Title: Protein NRT1/ PTR FAMILY 2.9 (NPF2.9) in Arabidopsis thaliana

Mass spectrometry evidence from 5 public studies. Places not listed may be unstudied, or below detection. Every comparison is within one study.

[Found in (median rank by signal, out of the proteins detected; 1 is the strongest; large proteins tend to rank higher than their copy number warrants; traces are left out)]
- root: #2600 of 7600 (3 studies, 1200 to 3800)

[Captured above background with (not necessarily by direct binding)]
- CASP1-TurboID vs cytosolic TurboID, in streptavidin pull-downs from roots of Arabidopsis thaliana seedlings fed biotin: quantified only in CASP1-TurboID (n=3)
- CASP1-TurboID vs plasma membrane TurboID (SYP122), in streptavidin pull-downs from roots of Arabidopsis thaliana seedlings fed biotin: quantified only in CASP1-TurboID (n=3)
- AHA-labelled click enrichment vs no-AHA control, in click-enriched newly synthesized proteins from Arabidopsis thaliana seedlings: quantified only in AHA unstressed (n=4)